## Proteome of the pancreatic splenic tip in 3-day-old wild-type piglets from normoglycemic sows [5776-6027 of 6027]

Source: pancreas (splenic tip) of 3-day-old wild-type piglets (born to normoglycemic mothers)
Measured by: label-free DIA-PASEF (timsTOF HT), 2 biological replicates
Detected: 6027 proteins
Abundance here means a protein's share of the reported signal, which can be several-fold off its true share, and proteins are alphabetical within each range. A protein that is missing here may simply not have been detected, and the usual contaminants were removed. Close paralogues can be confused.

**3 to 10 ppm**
A0A287B9X9 (Ig-like domain-containing protein); A0A8W4FMI6 (Ig-like domain-containing protein); ABHD17B (Alpha/beta hydrolase domain-containing protein 17B) [F2Z5P7]; ABI2 (Abl interactor 2) [A0A287A2E5]; ACTG2 (Actin, gamma-enteric smooth muscle) [A0A4X1W7T1]; AGFG2 (Arf-GAP domain and FG repeat-containing protein 2 isoform X1) [A0A287ABA8]; ALS2 (Alsin Rho guanine nucleotide exchange factor ALS2) [A0A286ZI16]; APOR (Apolipoprotein R) [Q03472]; ARMC9 (LisH domain-containing protein ARMC9) [I3LSS3]; ARRB2 (Beta-arrestin-2) [A0A5G2QR25]; ARV1 (Protein ARV) [A0A8D0NK32]; ASAP2 (Arf-GAP with SH3 domain, ANK repeat and PH domain-containing protein 2 isoform a) [A0A287B4V4]; ATG9A (Autophagy-related protein 9) [A0A286ZVF1]; AXL (receptor protein-tyrosine kinase) [A0A287A9T7]; BAZ1B (Bromodomain adjacent to zinc finger domain 1B) [I3LCE6]; BCL2L14 (BCL2 like 14) [F1SQ67]; BRIX1 (Ribosome biogenesis protein BRX1 homolog) [F1SND4]; C3H16orf89 (Chromosome 3 C16orf89 homolog) [I3L736]; C6 (Complement component C6) [A0A5G2R8T9]; CA5B (Carbonic anhydrase) [A0A287AEF4]; CABLES1 (Cdk5 and Abl enzyme substrate 1) [F1SBB7]; CAMKMT (Calmodulin-lysine N-methyltransferase) [A0A5G2QHM8]; CCDC90B (Coiled-coil domain containing 90B) [F1STU7]; CDK17 (Cyclin dependent kinase 17) [A0A5G2RNH1]; CDPF1 (Cysteine-rich DPF motif domain-containing protein 1) [F1SM77]; CELF3 (CUGBP Elav-like family member 3) [A0A4X1W1I1]; CHAF1A (Chromatin assembly factor 1 subunit A) [A0A8X9AET8].
CIAO2B (Cytosolic iron-sulfur assembly component 2B) [A0A286ZVK9]; CIP2A (Cell proliferation regulating inhibitor of protein phosphatase 2A) [A0A287AT51]; CLK4 (dual-specificity kinase) [A0A480MVP3]; CPS1 (carbamoyl-phosphate synthase (ammonia)) [A0A287B4L9]; CTDSPL (protein-serine/threonine phosphatase) [A0A5G2R7I9]; DGCR8 (DGCR8 microprocessor complex subunit) [A0A286ZJ19]; DGKE (Diacylglycerol kinase) [A0A480Z928]; DKKL1 (Dickkopf like acrosomal protein 1) [A0A286ZU05]; DLC1 (Rho GTPase-activating protein 7) [A0A287ALV3]; DOCK5 (Dedicator of cytokinesis 5) [F1RJU3]; DOP1B (DOP1 leucine zipper like protein B) [F1SGX3]; EEF1A2 (Elongation factor 1-alpha) [A0A5G2QNU4]; EGFLAM (EGF like, fibronectin type III and laminin G domains) [F1SN81]; ENTPD1 (Ectonucleoside triphosphate diphosphohydrolase 1) [Q9MYU4]; EPSTI1 (Epithelial stromal interaction 1) [A0A286ZSG6]; ERCC2 (General transcription and DNA repair factor IIH helicase subunit XPD) [A0A286ZVC7]; ERCC3 (General transcription and DNA repair factor IIH helicase/translocase subunit XPB) [A0A287AQ31]; FAM3A (FAM3 metabolism regulating signaling molecule A) [A0A5G2QQG5]; FGFR1OP2 (FGFR1 onco partner 2) [A0A4X1VJ49]; FMO4 (Flavin-containing monooxygenase) [F1S6B7]; FNDC1 (Fibronectin type III domain containing 1) [A0A8W4FAI7]; FOLR1 (Folate receptor alpha) [A0A287BLX2]; FRAS1 (Fraser extracellular matrix complex subunit 1) [K7GLL6]; FZD7 (Frizzled class receptor 7) [F1SI18]; GAB2 (GRB2 associated binding protein 2) [A0A287B630]; GCH1 (GTP cyclohydrolase 1) [A0A287BGL7]; GEMIN6 (Gem nuclear organelle associated protein 6) [A0A287AZ30].
GET1 (Guided entry of tail-anchored proteins factor 1) [A0A286ZQQ5]; GFPT2 (glutamine--fructose-6-phosphate transaminase (isomerizing)) [F1S5Q1]; GMEB1 (Glucocorticoid modulatory element binding protein 1) [M3UZ68]; HAUS4 (HAUS augmin like complex subunit 4) [A0A287AJK0]; HBP1 (HMG box-containing protein 1) [A0A287ATF9]; HCLS1 (Hematopoietic cell-specific Lyn substrate 1) [A0A5G2RI34]; HERC2 (HECT-type E3 ubiquitin transferase) [A0A287B1U2]; HTRA1 (HtrA serine peptidase 1) [A0A5G2QK35]; IFT20 (Intraflagellar transport 20) [A0A287B2C6]; IGFBPL1 (Insulin-like growth factor-binding protein-like 1) [F1ST55]; IL17D (Interleukin 17D) [K7GRY9]; ITPK1 (Inositol-tetrakisphosphate 1-kinase) [A0A287B4R5]; ITPR3 (Inositol 1,4,5-trisphosphate receptor) [A0A287BL11]; JMJD1C (Jumonji domain containing 1C) [F1SUK0]; KATNB1 (Katanin p80 WD40 repeat-containing subunit B1) [A0A287BRI8]; KDM3A (Lysine-specific demethylase) [A0A286ZY67]; KIF3B (Kinesin-like protein) [A0A4X1SWH4]; KMO (Kynurenine 3-monooxygenase) [A0A5G2QWC5]; LAMTOR5 (Ragulator complex protein LAMTOR5) [Q66X52]; LDLR (Low-density lipoprotein receptor) [Q28832]; LDLRAP1 (Low density lipoprotein receptor adaptor protein 1) [A0A5G2QWD8]; LIN54 (Protein lin-54 homolog) [A0A4X1TMR5]; LLPH (Protein LLP homolog) [A0A287B8Z8]; LOC100517129 (Nuclear autoantigen Sp-100) [A0A286ZQ68]; LOC100518170 (DUF4939 domain-containing protein) [A0A286ZV11]; LOC100736623 (Signal regulatory protein alpha) [K7GP73]; LOC102166944 (Metallothionein) [A0A5S8L8D1].
LOXL2 (Lysyl oxidase homolog) [A0A5G2R482]; LPGAT1 (Lysophosphatidylglycerol acyltransferase 1) [A0A287AYP8]; LRRC42 (Leucine-rich repeat-containing protein 42) [I3LVL0]; LRRC8A (Leucine rich repeat containing 8 VRAC subunit A) [A0A4X1TJT1]; MAFG (Transcription factor MafG) [A0A4X1UAH0]; MARK3 (non-specific serine/threonine protein kinase) [A0A286ZRK5]; MCFD2 (Multiple coagulation factor deficiency 2, ER cargo receptor complex subunit) [I3LV84]; MEST (Mesoderm specific transcript) [F6Q7X3]; MLKL (Mixed lineage kinase domain like pseudokinase) [A0A287AG10]; MMRN1 (Multimerin 1) [A0A8W4FMD4]; MORC3 (MORC family CW-type zinc finger 3) [A0A5G2R9F5]; MTM1 (Myotubularin) [A0A4X1SWJ2]; NCOA7 (Nuclear receptor coactivator 7) [A0A5K1U8K2]; NFIC (Nuclear factor 1) [A0A287ACY0]; NHEJ1 (Non-homologous end-joining factor 1) [A0A286ZPZ6]; NOM1 (Nucleolar protein with MIF4G domain 1) [A0A8W4FJ30]; NPRL3 (GATOR complex protein NPRL3) [A0A5G2QDS6]; NUSAP1 (Nucleolar and spindle associated protein 1) [A0A287B7Z3]; ORC2 (Origin recognition complex subunit 2) [F1SI53]; PDE3A (Phosphodiesterase) [I3L6S5]; PDK4 (Protein-serine/threonine kinase) [A0A4X1TV77]; PEX6 (Peroxisomal biosis factor 6) [A0A480IW02]; PGLYRP1 (Peptidoglycan-recognition protein) [A0A286ZI97]; PHF6 (PHD finger protein 6) [A0A4X1WA16]; PHKA2 (Phosphorylase b kinase regulatory subunit) [A0A287B6P0]; PLA2G6 (phospholipase A2) [A0A286ZWY3]; PLIN1 (Perilipin 1) [F1SK17].
PLPP3 (Phospholipid phosphatase 3) [A0A287ABN3]; PRKCH (Protein kinase C eta type) [A0A5G2QQU6]; PRR35 (Proline rich 35) [A0A8W4FG72]; PTPRS (protein-tyrosine-phosphatase) [A0A286ZIH1]; PTRH1 (peptidyl-tRNA hydrolase) [F1RS13]; PTX3 (Pentraxin-3) [F1SJM0]; RAB3IL1 (RAB3A interacting protein like 1) [F1RKS6]; RACGAP1 (Rac GTPase activating protein 1) [F1SH88]; RAD9A (Cell cycle checkpoint control protein) [A0A8D1P0F0]; RALGAPB (Ral GTPase activating protein non-catalytic subunit beta) [A0A4X1TM94]; RANBP9 (Ran-binding protein 9) [F1RV77]; RCOR3 (REST corepressor 3) [I3LG03]; REEP6 (Receptor expression-enhancing protein) [A0A8W4F9R1]; REM1 (GTP-binding protein) [A0A5G2QZ23]; RENBP (N-acylglucosamine 2-epimerase) [P17560]; RNF13 (RING-type E3 ubiquitin transferase) [A0A8W4FBL1]; SACS (Sacsin isoform X1) [A0A286ZMI9]; SAMD1 (Sterile alpha motif domain containing 1) [A0A287A2N4]; SDR39U1 (Short chain dehydrogenase/reductase family 39U member 1) [A0A287A9T9]; SETDB1 (SET domain bifurcated histone lysine methyltransferase 1) [A0A4X1SDV8]; SHANK3 (SH3 and multiple ankyrin repeat domains 3) [A0A287ASF0]; SHROOM3 (Shroom family member 3) [F1RYS7]; SLC7A14 (Putative cationic amino acid transporter) [F1SH26]; SLC7A7 (Solute carrier family 7 (Amino acid transporter light chain, y+L system), member 7 tv3) [A8HG48]; SLIT3 (Slit guidance ligand 3) [F1RR92]; SMARCAL1 (SWI/SNF-related matrix-associated actin-dependent regulator of chromatin subfamily A-like protein 1) [A0A8W4FLQ5]; SNCG (Gamma-synuclein) [A7YX24].
SNX33 (Sorting nexin) [F1SJ74]; SNX8 (Sorting nexin-8) [A0A480WKY2]; SORBS3 (Sorbin and SH3 domain containing 3) [F1RMA6]; SPARCL1 (SPARC like 1) [A0A286ZR80]; SPG11 (SPG11 vesicle trafficking associated, spatacsin) [A0A286ZYA6]; SPOCK1 (SPARC (osteonectin), cwcv and kazal like domains proteoglycan 1) [A0A286ZS89]; SPTA1 (Spectrin alpha, erythrocytic 1) [A0A5G2Q8C3]; SULT1A3 (Sulfotransferase) [I3LLX8]; TAF5 (TATA-box binding protein associated factor 5) [F1S845]; TANC1 (Tetratricopeptide repeat, ankyrin repeat and coiled-coil containing 1) [A0A287B4C3]; TENT5A (polynucleotide adenylyltransferase) [F1RQL4]; TENT5C (Terminal nucleotidyltransferase 5C) [A0A287AN43]; TFPI2 (Tissue factor pathway inhibitor) [A0A4X1U3A3]; TM2D2 (TM2 domain-containing protein 2) [A0A8D0Y4D0]; TMEM41A (Transmembrane protein 41A) [I3LPS6]; TNK2 (non-specific protein-tyrosine kinase) [A0A286ZT97]; TPRG1L (Tumor protein p63 regulated 1 like) [A0A5G2QRM0]; TTC13 (Tetratricopeptide repeat domain 13) [A0A287ASK7]; TUBGCP5 (Gamma-tubulin complex component) [I3L738]; URB1 (URB1 ribosome biosis homolog) [A0A286ZYB9]; URI1 (URI1 prefoldin like chaperone) [I3LFM6]; USP13 (Ubiquitin carboxyl-terminal hydrolase) [F1SGC5]; UVSSA (UV-stimulated scaffold protein A) [A0A287BM16]; VARS2 (Valine--tRNA ligase, mitochondrial) [Q767M3]; VGLL4 (Vestigial like family member 4) [A0A5G2Q9W8]; VMP1 (Vacuole membrane protein 1) [A0A287A7R3]; VPS72 (Vacuolar protein sorting-associated protein 72 homolog) [A0A287B4J5].
WDR35 (WD repeat domain 35) [A0A287A2F8]; WLS (Wnt ligand secretion mediator) [F1S829]; WWP2 (E3 ubiquitin-protein ligase) [A0A4X1SIT1]; ZBP1 (Z-DNA binding protein 1) [A0A288CFW7]; ZBTB20 (Zinc finger and BTB domain containing 20) [A0A286ZP91]; ZC3H6 (Zinc finger CCCH-type containing 6) [A0A287AXB3]; ZC3HAV1L (Zinc finger CCCH-type containing, antiviral 1 like) [A0A287BCI1]; ZFAND6 (AN1-type zinc finger protein 6) [A0A287A149]; ZFP36L1 (mRNA decay activator protein ZFP36) [A0A286ZLK6]; ZMYM3 (Zinc finger MYM-type containing 3) [I3LI94]; ZMYND11 (Zinc finger MYND-type containing 11) [A0A8D0MYT6]; ZNF451 (Zinc finger protein 451) [A0A286ZYR3].

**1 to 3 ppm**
A0A287ADE7 (Ig-like domain-containing protein); A0A287BLH9 (Ig-like domain-containing protein); A0A8W4FFY9 (SH3 domain-containing protein); ACACB (acetyl-CoA carboxylase) [A0A8W4FHN1]; ADAM15 (ADAM metallopeptidase domain 15) [A0A287B237]; AGXT2 (Alanine--glyoxylate aminotransferase 2, mitochondrial) [A0A286ZST3]; AMFR (Autocrine motility factor receptor) [F1RF19]; ANAPC5 (Anaphase-promoting complex subunit 5) [A0A5G2R8G9]; AP5Z1 (Adaptor related protein complex 5 subunit zeta 1) [A0A5G2QU33]; BEND7 (BEN domain containing 7) [A0A480U0Z0]; BNIP3 (BCL2 interacting protein 3) [A0A286ZK46]; C4H1orf52 (Chromosome 4 C1orf52 homolog) [F1SEW7]; CER1 (Cerberus) [A0A286ZPH0]; CETN3 (Centrin 3) [A0A4X1TDU6]; CNKSR1 (Connector enhancer of kinase suppressor of Ras 1) [I3LNS0]; COMP (Cartilage oligomeric matrix protein) [A0A5G2QMI2]; CYP2C42 (unspecific monooxygenase) [I3LCZ8]; CYP3A29 (Cytochrome P450 3A) [A0A5G2QNF7].
DAB2 (DAB adaptor protein 2) [A0A287A8N7]; DDX31 (ATP-dependent RNA helicase) [F1S0U0]; DTNA (Dystrobrevin) [A0A287ADQ2]; ERICH1 (Glutamate rich 1) [A0A287BMB1]; FGD5 (FYVE, RhoGEF and PH domain containing 5) [A0A8W4FKR4]; FHIP2B (FHF complex subunit HOOK interacting protein 2B) [F1RMC0]; FLCN (Folliculin) [A0A286ZM16]; FSD1L (Fibronectin type III and SPRY domain containing 1 like) [A0A287BEG6]; FXYD6 (FXYD domain-containing ion transport regulator) [A0A287BQ23]; GAS7 (Growth arrest specific 7) [F1SS71]; GFRA2 (GDNF family receptor alpha-2) [F1RMZ6]; GNPTAB (N-acetylglucosamine-1-phosphate transferase subunits alpha and beta) [A0A287A9Y3]; HECW2 (HECT-type E3 ubiquitin transferase) [A0A8W4FN02]; IFI44L (Interferon induced protein 44 like) [A0A287AIB9]; IFIT3 (Interferon induced protein with tetratricopeptide repeats 3) [F1SCY2]; INHA (Inhibin alpha chain) [P04087]; KANK4 (KN motif and ankyrin repeat domains 4) [A0A287BKI3]; KDM6A ([histone H3]-trimethyl-L-lysine(27) demethylase) [A0A5G2QMI9].
KIF23 (Kinesin-like protein) [A0A8W4F9G7]; KIZ (Centrosomal protein kizuna) [A0A287B4T2]; L1CAM (L1 cell adhesion molecule) [A0A5G2QE80]; LDB1 (LIM domain binding 1) [A0A287BRA7]; LOXL4 (protein-lysine 6-oxidase) [F1S8X0]; LPCAT4 (Lysophosphatidylcholine acyltransferase 4) [A0A287AZE1]; MCF2L (MCF.2 cell line derived transforming sequence like) [A0A287BKW9]; MSH3 (DNA mismatch repair protein) [A0A287A9R8]; MTO1 (Protein MTO1 homolog, mitochondrial) [F1RQG8]; MYL6B (Myosin light chain 6B) [A0A4X1W943]; NEFM (Neurofilament medium polypeptide) [A0A5G2QW19]; OAS1 (2'-5'-oligoadenylate synthase 1) [Q29599]; OSBPL11 (Oxysterol-binding protein) [A0A4X1TP25]; PANK2 (Pantothenate kinase 2) [A0A287B3C3]; PCMTD1 (Protein-L-isoaspartate O-methyltransferase domain-containing protein 1) [A0A287A1G0]; PLCL1 (Phosphoinositide phospholipase C) [A0A287B9T2]; PTPN13 (Tyrosine-protein phosphatase non-receptor type 13) [A0A287AUM0]; RAB26 (RAB26, member RAS onco family) [A0A287B2K5].
RCSD1 (RCSD domain containing 1) [A0A286ZSH0]; RETN (Resistin) [Q6QR67]; REXO4 (RNA exonuclease 4) [I3L751]; RILPL1 (RILP-like protein 1) [A0A4X1UKP1]; RP2 (Protein XRP2) [A0A287BR43]; SCAP (Sterol regulatory element-binding protein cleavage-activating protein) [Q5MNU5]; SEC31B (SEC31 homolog B, COPII coat complex component) [A0A5G2Q7T1]; SETX (Senataxin) [A0A480HN89]; SFRP1 (Secreted frizzled-related protein 1) [K7GNP5]; SH3YL1 (SH3 domain-containing YSC84-like protein 1) [A0A4X1UN95]; SHPRH (SNF2 histone linker PHD RING helicase) [A0A286ZWA9]; SIGLEC1 (Sialic acid binding Ig like lectin 1) [A0A286ZTE1]; SIPA1 (Signal-induced proliferation-associated 1) [A0A5G2QFE7]; SLC18A2 (Solute carrier family 18 member A2) [A0A4X1SWN0]; SMYD4 (SET and MYND domain-containing protein 4) [A0A5K1VBK2]; TAP2 (ABC-type antigen peptide transporter) [F1RQ21]; TDRD7 (Tudor domain-containing protein 7) [A0A480HIF7]; TRIM36 (RING-type E3 ubiquitin transferase) [A0A286ZIC5].
VPS54 (Vacuolar protein sorting-associated protein 54) [A0A286ZL70]; YTHDF2 (YTH domain-containing family protein) [A0A287AD32]; ZFYVE1 (Zinc finger FYVE domain-containing protein 1 isoform 1) [A0A4X1TTG3]; ZHX3 (Zinc fingers and homeoboxes 3) [A0A287AVE4]; ZNF148 (Zinc finger protein 148) [A0A4X1TIY5]; ZSWIM8 (Zinc finger SWIM-type containing 8) [F1SU41].